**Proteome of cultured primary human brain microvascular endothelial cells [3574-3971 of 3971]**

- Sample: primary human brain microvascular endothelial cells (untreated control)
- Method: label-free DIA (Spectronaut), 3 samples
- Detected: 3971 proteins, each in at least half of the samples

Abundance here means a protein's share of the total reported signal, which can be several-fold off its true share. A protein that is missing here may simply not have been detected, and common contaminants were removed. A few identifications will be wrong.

rank	gene_name	name	abundance (ppm)
3574	APAF1	Apoptotic protease-activating factor 1	3.7
3575	INTS11	Integrator complex subunit 11	3.7
3576	RPF1	Ribosome production factor 1	3.6
3577	RBM19	Probable RNA-binding protein 19	3.6
3578	COG2	Conserved oligomeric Golgi complex subunit 2	3.6
3579	CDC34	Ubiquitin-conjugating enzyme E2 R1	3.6
3580	GLCE	D-glucuronyl C5-epimerase	3.6
3581	THBS3	Thrombospondin-3	3.6
3582	DIP2A	Disco-interacting protein 2 homolog A	3.6
3583	SPATA5		3.6
3584	SAAL1	Protein SAAL1	3.6
3585	MACROD1	ADP-ribose glycohydrolase MACROD1	3.6
3586	ANKRD28	Serine/threonine-protein phosphatase 6 regulatory ankyrin repeat subunit A	3.6
3587	USP3	Ubiquitin carboxyl-terminal hydrolase 3	3.6
3588	MTMR10	Myotubularin-related protein 10	3.6
3589	TIMM17A	Mitochondrial import inner membrane translocase subunit Tim17-A	3.6
3590	FUT11	GDP-fucose protein O-fucosyltransferase 4	3.5
3591	DNTTIP2	Deoxynucleotidyltransferase terminal-interacting protein 2	3.5
3592	NDE1	Nuclear distribution protein nudE homolog 1	3.5
3593	FAM136A	Protein FAM136A	3.5
3594	SETDB1	Histone-lysine N-methyltransferase SETDB1	3.5
3595	PCCB	Propionyl-CoA carboxylase beta chain, mitochondrial	3.5
3596	MAIP1	m-AAA protease-interacting protein 1, mitochondrial	3.5
3597	NIF3L1	NIF3-like protein 1	3.5
3598	MBD3	Methyl-CpG-binding domain protein 3	3.5
3599	MIA2	Melanoma inhibitory activity protein 2	3.5
3600	LCLAT1	Lysocardiolipin acyltransferase 1	3.5
3601	RHOA	Transforming protein RhoA	3.4
3602	MRPS2	Small ribosomal subunit protein uS2m	3.4
3603	VPS13A	Intermembrane lipid transfer protein VPS13A	3.4
3604	COX7A2L	Cytochrome c oxidase subunit 7A2-like, mitochondrial	3.4
3605	NKIRAS2	NF-kappa-B inhibitor-interacting Ras-like protein 2	3.4
3606	FARP1	FERM, ARHGEF and pleckstrin domain-containing protein 1	3.4
3607	RIOK2	Serine/threonine-protein kinase RIO2	3.4
3608	SUPV3L1	ATP-dependent RNA helicase SUPV3L1, mitochondrial	3.4
3609	TAF7	Transcription initiation factor TFIID subunit 7	3.4
3610	NDRG3	Protein NDRG3	3.4
3611	PPIG	Peptidyl-prolyl cis-trans isomerase G	3.4
3612	DHRS7	Dehydrogenase/reductase SDR family member 7	3.4
3613	EI24	Etoposide-induced protein 2.4 homolog	3.4
3614	USP48	Ubiquitin carboxyl-terminal hydrolase 48	3.4
3615	POLR2G	DNA-directed RNA polymerase II subunit RPB7	3.4
3616	CLDN11	Claudin-11	3.4
3617	TAOK3	Serine/threonine-protein kinase TAO3	3.3
3618	DCHS1	Protocadherin-16	3.3
3619	KANK2	KN motif and ankyrin repeat domain-containing protein 2	3.3
3620	PANK2	Pantothenate kinase 2, mitochondrial	3.3
3621	NDUFB5	NADH dehydrogenase [ubiquinone] 1 beta subcomplex subunit 5, mitochondrial	3.3
3622	WDR70	WD repeat-containing protein 70	3.3
3623	PLSCR3	Phospholipid scramblase 3	3.3
3624	PTPN9	Tyrosine-protein phosphatase non-receptor type 9	3.3
3625	SUGP1	SURP and G-patch domain-containing protein 1	3.3
3626	TUBGCP6	Gamma-tubulin complex component 6	3.3
3627	MGAT5	Alpha-1,6-mannosylglycoprotein 6-beta-N-acetylglucosaminyltransferase A	3.3
3628	MED23	Mediator of RNA polymerase II transcription subunit 23	3.3
3629	TMEM259	Membralin	3.3
3630	PPP3R1	Calcineurin subunit B type 1	3.3
3631	P2RX4	P2X purinoceptor 4	3.2
3632	HDDC2	5'-deoxynucleotidase HDDC2	3.2
3633	AURKA	Aurora kinase A	3.2
3634	GOLGA1	Golgin subfamily A member 1	3.2
3635	SIN3A	Paired amphipathic helix protein Sin3a	3.2
3636	MED24	Mediator of RNA polymerase II transcription subunit 24	3.2
3637	ALG3	Dol-P-Man:Man(5)GlcNAc(2)-PP-Dol alpha-1,3-mannosyltransferase	3.2
3638	SGSH	N-sulphoglucosamine sulphohydrolase	3.2
3639	NDUFAF3	NADH dehydrogenase [ubiquinone] 1 alpha subcomplex assembly factor 3	3.2
3640	GPAT4	Glycerol-3-phosphate acyltransferase 4	3.2
3641	PLAU	Urokinase-type plasminogen activator	3.2
3642	ID1	DNA-binding protein inhibitor ID-1	3.2
3643	ATG16L1	Autophagy-related protein 16-1	3.2
3644	RPRD2	Regulation of nuclear pre-mRNA domain-containing protein 2	3.2
3645	MFSD1	Lysosomal dipeptide transporter MFSD1	3.2
3646	ANAPC5	Anaphase-promoting complex subunit 5	3.1
3647	THOC7	THO complex subunit 7	3.1
3648	MAN2B2	Epididymis-specific alpha-mannosidase	3.1
3649	TBPL1	TATA box-binding protein-like 1	3.1
3650	PPP4R2	Serine/threonine-protein phosphatase 4 regulatory subunit 2	3.1
3651	STK25	Serine/threonine-protein kinase 25	3.1
3652	MTMR1	Phosphatidylinositol-3-phosphate phosphatase MTMR1	3.1
3653	COQ9	Ubiquinone biosynthesis protein COQ9, mitochondrial	3.1
3654	PPIL4	Peptidyl-prolyl cis-trans isomerase-like 4	3.1
3655	KDSR	3-ketodihydrosphingosine reductase	3.1
3656	PDPK1	3-phosphoinositide-dependent protein kinase 1	3.1
3657	EMC8	ER membrane protein complex subunit 8	3.1
3658	ERBIN	Erbin	3.1
3659	KANK1	KN motif and ankyrin repeat domain-containing protein 1	3.1
3660	GPAA1	GPI-anchor transamidase component GPAA1	3.1
3661	TSPAN13	Tetraspanin-13	3.1
3662	ARMCX2	Armadillo repeat-containing X-linked protein 2	3.1
3663	WDR74	WD repeat-containing protein 74	3.1
3664	AKT2	RAC-beta serine/threonine-protein kinase	3
3665	GNPAT	Dihydroxyacetone phosphate acyltransferase	3
3666	UFSP2	Ufm1-specific protease 2	3
3667	TUBGCP4	Gamma-tubulin complex component 4	3
3668	OSBPL3	Oxysterol-binding protein-related protein 3	3
3669	WDR48	WD repeat-containing protein 48	3
3670	SELENOO	Protein adenylyltransferase SelO, mitochondrial	3
3671	BRIX1	Ribosome biogenesis protein BRX1 homolog	3
3672	NLRX1	NLR family member X1	3
3673	MICU1	Calcium uptake protein 1, mitochondrial	3
3674	QSOX1	Sulfhydryl oxidase 1	2.9
3675	NADK2	NAD kinase 2, mitochondrial	2.9
3676	CHUK	Inhibitor of nuclear factor kappa-B kinase subunit alpha	2.9
3677	PLAT	Tissue-type plasminogen activator	2.9
3678	LMO7	LIM domain only protein 7	2.9
3679	MIOS	GATOR2 complex protein MIOS	2.9
3680	MLST8	Target of rapamycin complex subunit LST8	2.9
3681	ITPRIP	Inositol 1,4,5-trisphosphate receptor-interacting protein	2.8
3682	MIPEP	Mitochondrial intermediate peptidase	2.8
3683	IFI35	Interferon-induced 35 kDa protein	2.8
3684	UBAP1	Ubiquitin-associated protein 1	2.8
3685	CASP6	Caspase-6	2.8
3686	RWDD1	RWD domain-containing protein 1	2.8
3687	NOL10	Nucleolar protein 10	2.8
3688	EXTL3	Exostosin-like 3	2.8
3689	ATL2	Atlastin-2	2.8
3690	EXD2	Exonuclease 3'-5' domain-containing protein 2	2.8
3691	COG3	Conserved oligomeric Golgi complex subunit 3	2.8
3692	FBN1	Fibrillin-1	2.8
3693	AURKB	Aurora kinase B	2.7
3694	ANKRD52	Serine/threonine-protein phosphatase 6 regulatory ankyrin repeat subunit C	2.7
3695	MTMR12	Myotubularin-related protein 12	2.7
3696	ARL8A	ADP-ribosylation factor-like protein 8A	2.7
3697	SIAE	Sialate O-acetylesterase	2.7
3698	WIZ	Protein Wiz	2.7
3699	TMPPE	Transmembrane protein with metallophosphoesterase domain	2.7
3700	PUDP	Pseudouridine-5'-phosphatase	2.7
3701	FAM210A	Protein FAM210A	2.7
3702	UBTD1	Ubiquitin domain-containing protein 1	2.7
3703	OSBPL9	Oxysterol-binding protein-related protein 9	2.7
3704	KIAA1429		2.7
3705	BPHL	Serine hydrolase BPHL	2.6
3706	ANAPC2	Anaphase-promoting complex subunit 2	2.6
3707	GSTZ1	Maleylacetoacetate isomerase	2.6
3708	CRELD2	Protein disulfide isomerase CRELD2	2.6
3709	ARID1A	AT-rich interactive domain-containing protein 1A	2.6
3710	ITCH	E3 ubiquitin-protein ligase Itchy homolog	2.6
3711	MAPK8	Mitogen-activated protein kinase 8	2.6
3712	HINT2	Adenosine 5'-monophosphoramidase HINT2	2.6
3713	NDST1	Bifunctional heparan sulfate N-deacetylase/N-sulfotransferase 1	2.6
3714	NISCH	Nischarin	2.6
3715	UBR5	E3 ubiquitin-protein ligase UBR5	2.6
3716	TOR4A	Torsin-4A	2.6
3717	KIAA0391		2.6
3718	METAP1	Methionine aminopeptidase 1	2.6
3719	DCP1A	mRNA-decapping enzyme 1A	2.6
3720	TPRKB	EKC/KEOPS complex subunit TPRKB	2.6
3721	LRRC8E	Volume-regulated anion channel subunit LRRC8E	2.6
3722	TFIP11	Tuftelin-interacting protein 11	2.5
3723	SSU72	RNA polymerase II subunit A C-terminal domain phosphatase SSU72	2.5
3724	RNF149	E3 ubiquitin-protein ligase RNF149	2.5
3725	ABHD12	Lysophosphatidylserine lipase ABHD12	2.5
3726	DGCR14		2.5
3727	NMI	N-myc-interactor	2.5
3728	LPCAT3	Lysophospholipid acyltransferase 5	2.5
3729	NMRAL1	NmrA-like family domain-containing protein 1	2.5
3730	RBM27	RNA-binding protein 27	2.5
3731	SDF2	Stromal cell-derived factor 2	2.5
3732	CNOT11	CCR4-NOT transcription complex subunit 11	2.5
3733	PPIL2	RING-type E3 ubiquitin-protein ligase PPIL2	2.5
3734	TAOK2	Serine/threonine-protein kinase TAO2	2.4
3735	GOPC	Golgi-associated PDZ and coiled-coil motif-containing protein	2.4
3736	YIPF3	Protein YIPF3	2.4
3737	GLTP	Glycolipid transfer protein	2.4
3738	ITSN2	Intersectin-2	2.4
3739	PPP1R21	Protein phosphatase 1 regulatory subunit 21	2.4
3740	TRMT1L	tRNA (guanine(27)-N(2))-dimethyltransferase	2.4
3741	GABARAPL2	Gamma-aminobutyric acid receptor-associated protein-like 2	2.4
3742	TMEM206		2.4
3743	C3orf58		2.4
3744	ANKLE2	Ankyrin repeat and LEM domain-containing protein 2	2.4
3745	LIG4	DNA ligase 4	2.4
3746	TRIM32	E3 ubiquitin-protein ligase TRIM32	2.4
3747	CLCN3	H(+)/Cl(-) exchange transporter 3	2.4
3748	TMEM41A	Transmembrane protein 41A	2.4
3749	RFC1	Replication factor C subunit 1	2.4
3750	NUDT9	ADP-ribose pyrophosphatase, mitochondrial	2.4
3751	ABHD11	sn-1-specific diacylglycerol lipase ABHD11	2.4
3752	MAN1A2	Mannosyl-oligosaccharide 1,2-alpha-mannosidase IB	2.4
3753	HYPK	Huntingtin-interacting protein K	2.4
3754	CMSS1	Protein CMSS1	2.3
3755	RCOR1	REST corepressor 1	2.3
3756	PPP3CC	Serine/threonine-protein phosphatase 2B catalytic subunit gamma isoform	2.3
3757	CLPTM1	Putative lipid scramblase CLPTM1	2.3
3758	TRAM1	Translocating chain-associated membrane protein 1	2.3
3759	ZC3H18	Zinc finger CCCH domain-containing protein 18	2.3
3760	ARVCF	Splicing regulator ARVCF	2.3
3761	NOB1	RNA-binding protein NOB1	2.3
3762	COLEC12	Collectin-12	2.3
3763	CHPF2	Chondroitin sulfate glucuronyltransferase	2.3
3764	DCUN1D3	DCN1-like protein 3	2.3
3765	CPNE8	Copine-8	2.3
3766	MFSD5	Molybdate-anion transporter	2.3
3767	MFN1	Mitofusin-1	2.3
3768	COIL	Coilin	2.2
3769	THOC3	THO complex subunit 3	2.2
3770	WRAP53	Telomerase Cajal body protein 1	2.2
3771	TTC27	Tetratricopeptide repeat protein 27	2.2
3772	SELENOM	Selenoprotein M	2.2
3773	FAM57A		2.2
3774	HIRA	Protein HIRA	2.2
3775	TNFRSF10D	Tumor necrosis factor receptor superfamily member 10D	2.2
3776	MSMO1	Methylsterol monooxygenase 1	2.2
3777	B3GLCT	Beta-1,3-glucosyltransferase	2.2
3778	TPD52	Tumor protein D52	2.2
3779	SSBP3	Single-stranded DNA-binding protein 3	2.1
3780	WDR37	WD repeat-containing protein 37	2.1
3781	MON1B	Vacuolar fusion protein MON1 homolog B	2.1
3782	SCAP	Sterol regulatory element-binding protein cleavage-activating protein	2.1
3783	EDC3	Enhancer of mRNA-decapping protein 3	2.1
3784	TRMT11	tRNA (guanine(10)-N(2))-methyltransferase TRMT11	2.1
3785	STAU2	Double-stranded RNA-binding protein Staufen homolog 2	2.1
3786	MED16	Mediator of RNA polymerase II transcription subunit 16	2.1
3787	HPS3	BLOC-2 complex member HPS3	2.1
3788	DDX55	ATP-dependent RNA helicase DDX55	2.1
3789	MTFR1L	Mitochondrial fission regulator 1-like	2.1
3790	CHAMP1	Chromosome alignment-maintaining phosphoprotein 1	2.1
3791	RIPK1	Receptor-interacting serine/threonine-protein kinase 1	2.1
3792	CCDC51	Mitochondrial potassium channel	2.1
3793	GINS3	DNA replication complex GINS protein PSF3	2.1
3794	HS2ST1	Heparan sulfate 2-O-sulfotransferase 1	2.1
3795	DAPK1	Death-associated protein kinase 1	2.1
3796	POLA1	DNA polymerase alpha catalytic subunit	2
3797	HELLS	Lymphoid-specific helicase	2
3798	FZD6	Frizzled-6	2
3799	ALG5	Dolichyl-phosphate beta-glucosyltransferase	2
3800	NT5DC1	5'-nucleotidase domain-containing protein 1	2
3801	PACSIN3	Protein kinase C and casein kinase substrate in neurons protein 3	2
3802	ASCC1	Activating signal cointegrator 1 complex subunit 1	2
3803	RAPH1	Ras-associated and pleckstrin homology domains-containing protein 1	2
3804	BCAP29	B-cell receptor-associated protein 29	2
3805	MCAT	Malonyl-CoA-acyl carrier protein transacylase, mitochondrial	2
3806	PATL1	Protein PAT1 homolog 1	2
3807	MFN2	Mitofusin-2	2
3808	KIF20A	Kinesin-like protein KIF20A	2
3809	TIMM29	Mitochondrial import inner membrane translocase subunit Tim29	1.9
3810	GPC1	Glypican-1	1.9
3811	COL14A1	Collagen alpha-1(XIV) chain	1.9
3812	CYTH2	Cytohesin-2	1.9
3813	ULBP2	UL16-binding protein 2	1.9
3814	INPP5F	Phosphatidylinositide phosphatase SAC2	1.9
3815	CHEK1	Serine/threonine-protein kinase Chk1	1.9
3816	ISOC2	Isochorismatase domain-containing protein 2	1.9
3817	EHMT2	Histone-lysine N-methyltransferase EHMT2	1.9
3818	SUGP2	SURP and G-patch domain-containing protein 2	1.8
3819	C1orf50	Uncharacterized protein C1orf50	1.8
3820	TFPI2	Tissue factor pathway inhibitor 2	1.8
3821	HACE1	E3 ubiquitin-protein ligase HACE1	1.8
3822	MTM1	Myotubularin	1.8
3823	RFLNA	Refilin-A	1.8
3824	MED17	Mediator of RNA polymerase II transcription subunit 17	1.8
3825	PYCR3	Pyrroline-5-carboxylate reductase 3	1.8
3826	EMSY	BRCA2-interacting transcriptional repressor EMSY	1.8
3827	OSBPL11	Oxysterol-binding protein-related protein 11	1.8
3828	CKAP2	Cytoskeleton-associated protein 2	1.8
3829	STEAP3	Metalloreductase STEAP3	1.7
3830	TDP1	Tyrosyl-DNA phosphodiesterase 1	1.7
3831	FLCN	Folliculin	1.7
3832	ATM	Serine-protein kinase ATM	1.7
3833	GMIP	GEM-interacting protein	1.7
3834	RFK	Riboflavin kinase	1.7
3835	CAPN7	Calpain-7	1.7
3836	ATG9A	Autophagy-related protein 9A	1.7
3837	MRPL45	Large ribosomal subunit protein mL45	1.7
3838	RGL2	Ral guanine nucleotide dissociation stimulator-like 2	1.7
3839	GTF3C5	General transcription factor 3C polypeptide 5	1.7
3840	GTF2B	Transcription initiation factor IIB	1.7
3841	NOVA2	RNA-binding protein Nova-2	1.7
3842	EEF2K	Eukaryotic elongation factor 2 kinase	1.6
3843	KIF3B	Kinesin-like protein KIF3B	1.6
3844	MRPL3	Large ribosomal subunit protein uL3m	1.6
3845	MMP2	72 kDa type IV collagenase	1.6
3846	TBC1D2	TBC1 domain family member 2A	1.6
3847	AUP1	Lipid droplet-regulating VLDL assembly factor AUP1	1.6
3848	STAG2	Cohesin subunit SA-2	1.6
3849	ME3	NADP-dependent malic enzyme, mitochondrial	1.6
3850	FAM20B	Glycosaminoglycan xylosylkinase	1.6
3851	BCL2L13	Bcl-2-like protein 13	1.6
3852	ORC4	Origin recognition complex subunit 4	1.6
3853	SAMD4B	Protein Smaug homolog 2	1.5
3854	TRAF7	E3 ubiquitin-protein ligase TRAF7	1.5
3855	TMEM63A	Mechanosensitive cation channel TMEM63A	1.5
3856	DCUN1D5	DCN1-like protein 5	1.5
3857	NDUFA7	NADH dehydrogenase [ubiquinone] 1 alpha subcomplex subunit 7	1.5
3858	BAIAP2	BAR/IMD domain-containing adapter protein 2	1.5
3859	FAM120B	Constitutive coactivator of peroxisome proliferator-activated receptor gamma	1.5
3860	FMR1	Fragile X messenger ribonucleoprotein 1	1.5
3861	NCAPG2	Condensin-2 complex subunit G2	1.4
3862	POLR1A	DNA-directed RNA polymerase I subunit RPA1	1.4
3863	PRMT3	Protein arginine N-methyltransferase 3	1.4
3864	COA7	Cytochrome c oxidase assembly factor 7	1.4
3865	RAB9A	Ras-related protein Rab-9A	1.4
3866	PNMA1	Paraneoplastic antigen Ma1	1.4
3867	MED8	Mediator of RNA polymerase II transcription subunit 8	1.4
3868	NUPL2		1.4
3869	TSEN34	tRNA-splicing endonuclease subunit Sen34	1.3
3870	STK3	Serine/threonine-protein kinase 3	1.3
3871	IRF2BPL	Probable E3 ubiquitin-protein ligase IRF2BPL	1.3
3872	CNNM3	Metal transporter CNNM3	1.3
3873	EXOSC3	Exosome complex component RRP40	1.3
3874	HPS5	BLOC-2 complex member HPS5	1.3
3875	REEP4	Receptor expression-enhancing protein 4	1.3
3876	FAM126A		1.3
3877	CYP2U1	Cytochrome P450 2U1	1.2
3878	GXYLT1	Glucoside xylosyltransferase 1	1.2
3879	TIMMDC1	Complex I assembly factor TIMMDC1, mitochondrial	1.2
3880	AK4	Adenylate kinase 4, mitochondrial	1.2
3881	CHID1	Chitinase domain-containing protein 1	1.2
3882	BRWD1	Bromodomain and WD repeat-containing protein 1	1.2
3883	SLC7A6	Y+L amino acid transporter 2	1.2
3884	DKK1	Dickkopf-related protein 1	1.2
3885	CDIPT	CDP-diacylglycerol--inositol 3-phosphatidyltransferase	1.2
3886	LDAH	Lipid droplet-associated hydrolase	1.2
3887	SMARCD1	SWI/SNF-related matrix-associated actin-dependent regulator of chromatin subfamily D member 1	1.2
3888	RRP7A	Ribosomal RNA-processing protein 7 homolog A	1.2
3889	DNAJC1	DnaJ homolog subfamily C member 1	1.1
3890	IPO13	Importin-13	1.1
3891	ATPAF2	ATP synthase mitochondrial F1 complex assembly factor 2	1.1
3892	POLR3B	DNA-directed RNA polymerase III subunit RPC2	1.1
3893	AVL9	Late secretory pathway protein AVL9 homolog	1.1
3894	LTN1	E3 ubiquitin-protein ligase listerin	1.1
3895	DIS3L2	DIS3-like exonuclease 2	1.1
3896	BIRC3/BIRC2	Baculoviral IAP repeat-containing protein 3	1.1
3897	AGPAT4	1-acyl-sn-glycerol-3-phosphate acyltransferase delta	1.1
3898	MAEA	E3 ubiquitin-protein transferase MAEA	1.1
3899	STX16	Syntaxin-16	1.1
3900	MCRIP1	Mapk-regulated corepressor-interacting protein 1	1.1
3901	HIBCH	3-hydroxyisobutyryl-CoA hydrolase, mitochondrial	1.1
3902	RETREG3	Reticulophagy regulator 3	1.1
3903	FRMD4A	FERM domain-containing protein 4A	1.1
3904	CHD8	Chromodomain-helicase-DNA-binding protein 8	1
3905	HAUS1	HAUS augmin-like complex subunit 1	1
3906	DDX59	Probable ATP-dependent RNA helicase DDX59	1
3907	ADNP	Activity-dependent neuroprotector homeobox protein	1
3908	NUDT15	Nucleotide triphosphate diphosphatase NUDT15	1
3909	DCAF8	DDB1- and CUL4-associated factor 8	1
3910	SMYD3	Histone-lysine N-methyltransferase SMYD3	0.99
3911	GOLGA5	Golgin subfamily A member 5	0.99
3912	HEATR6	HEAT repeat-containing protein 6	0.98
3913	TBC1D2B	TBC1 domain family member 2B	0.98
3914	ZNF622	Cytoplasmic 60S subunit biogenesis factor ZNF622	0.97
3915	KIFC1	Kinesin-like protein KIFC1	0.97
3916	NSA2	Ribosome biogenesis protein NSA2 homolog	0.92
3917	SLC30A6	Zinc transporter 6	0.92
3918	NELFCD	Negative elongation factor C/D	0.91
3919	FAM171A1	Protein FAM171A1	0.9
3920	STK4	Serine/threonine-protein kinase 4	0.88
3921	MTMR14	Phosphatidylinositol-3,5-bisphosphate 3-phosphatase MTMR14	0.88
3922	SQLE	Squalene monooxygenase	0.85
3923	CCNL2	Cyclin-L2	0.83
3924	CENPH	Centromere protein H	0.82
3925	VPS41	Vacuolar protein sorting-associated protein 41 homolog	0.82
3926	POLR3A	DNA-directed RNA polymerase III subunit RPC1	0.82
3927	RAB31	Ras-related protein Rab-31	0.82
3928	LSAMP	Limbic system-associated membrane protein	0.81
3929	SMYD5	Protein-lysine N-trimethyltransferase SMYD5	0.8
3930	TOMM5	Mitochondrial import receptor subunit TOM5 homolog	0.79
3931	TRAPPC8	Trafficking protein particle complex subunit 8	0.75
3932	SMURF2	E3 ubiquitin-protein ligase SMURF2	0.74
3933	APBB2	Amyloid beta precursor protein binding family B member 2	0.73
3934	KIFAP3	Kinesin-associated protein 3	0.72
3935	CORO1A	Coronin-1A	0.72
3936	PACS2	Phosphofurin acidic cluster sorting protein 2	0.71
3937	HELZ2	3'-5' exoribonuclease HELZ2	0.71
3938	ASRGL1	Isoaspartyl peptidase/L-asparaginase	0.7
3939	ALG12	Dol-P-Man:Man(7)GlcNAc(2)-PP-Dol alpha-1,6-mannosyltransferase	0.69
3940	PIGN	GPI ethanolamine phosphate transferase 1	0.68
3941	STARD3	StAR-related lipid transfer protein 3	0.68
3942	KEAP1	Kelch-like ECH-associated protein 1	0.67
3943	RPP14	Ribonuclease P protein subunit p14	0.66
3944	CHD1L	Chromodomain-helicase-DNA-binding protein 1-like	0.65
3945	CENPE	Centromere-associated protein E	0.64
3946	DDHD2	Triacylglycerol hydrolase DDHD2	0.62
3947	MED12	Mediator of RNA polymerase II transcription subunit 12	0.58
3948	TTC17	Tetratricopeptide repeat protein 17	0.58
3949	TMBIM6	Bax inhibitor 1	0.56
3950	SLC44A1	Choline transporter-like protein 1	0.55
3951	GAS6	Growth arrest-specific protein 6	0.55
3952	XIAP	E3 ubiquitin-protein ligase XIAP	0.55
3953	TAB2	TGF-beta-activated kinase 1 and MAP3K7-binding protein 2	0.54
3954	ARSA	Arylsulfatase A	0.53
3955	BMS1	Ribosome biogenesis protein BMS1 homolog	0.52
3956	CEP41	Centrosomal protein of 41 kDa	0.5
3957	UBE3B	Ubiquitin-protein ligase E3B	0.5
3958	KIAA1468		0.5
3959	SLC44A2	Choline transporter-like protein 2	0.5
3960	DCAF1	DDB1- and CUL4-associated factor 1	0.45
3961	TTF2	Transcription termination factor 2	0.43
3962	ABCB10	ATP-binding cassette sub-family B member 10, mitochondrial	0.41
3963	WAPL	Wings apart-like protein homolog	0.4
3964	WLS	Protein wntless homolog	0.35
3965	KCMF1	E3 ubiquitin-protein ligase KCMF1	0.3
3966	WDFY3	WD repeat and FYVE domain-containing protein 3	0.26
3967	ARFRP1	ADP-ribosylation factor-related protein 1	0.25
3968	TMEM120A	Transmembrane protein 120A	0.25
3969	SELENON	Selenoprotein N	0.17
3970	TFPI	Tissue factor pathway inhibitor	0.15
3971	C17orf75	Protein Njmu-R1	0.1